**Pseudomonas aeruginosa aminomethyltransferase (gcvT2)**

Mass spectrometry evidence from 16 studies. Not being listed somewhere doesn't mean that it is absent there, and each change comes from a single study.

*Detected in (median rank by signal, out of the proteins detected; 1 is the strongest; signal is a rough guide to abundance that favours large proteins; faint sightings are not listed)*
  pellicle biofilm	#170 of 1800 (1 study)
  cultured cells	#350 of 2800 (13 studies, middle half 270 to 890)
  cultured cells (Pseudomonas aeruginosa with Pseudomonas phage WCHPA-P1)	#730 of 3400 (1 study)
  cultured cells (Pseudomonas aeruginosa with Pseudomonas phage phiKZ)	#1600 of 3000 (2 studies, 1600 to 1700)

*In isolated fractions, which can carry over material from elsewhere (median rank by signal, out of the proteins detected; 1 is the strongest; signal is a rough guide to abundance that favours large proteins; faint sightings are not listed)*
  cultured cells, cell surface	#210 of 930 (1 study)

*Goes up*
  Pseudomonas aeruginosa clinical isolate LESB58 grown in cation-adjusted Mueller-Hinton broth; hydrogen peroxide (2 h) vs untreated 2 h control: 1.9x (n=4)
  Pseudomonas aeruginosa cultured in LB medium to early stationary phase; oxaborole-resistant mutant 5 vs wild type: 3x (n=4)
  Pseudomonas aeruginosa cultured in LB medium to early stationary phase; oxaborole-resistant mutant 7 vs wild type: 3x (n=4)
  Pseudomonas aeruginosa cultured in LB medium to early stationary phase; oxaborole-resistant mutant 10 vs wild type: 2.3x (n=4)
  Pseudomonas aeruginosa cultured in LB medium to early stationary phase; oxaborole-resistant mutant 11 vs wild type: 3.1x (n=4)

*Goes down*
  Pseudomonas aeruginosa UCBPP-PA14 cells in MOPS minimal medium; nutrient-replete growth vs 48 h nitrogen starvation: 3.3x (n=4)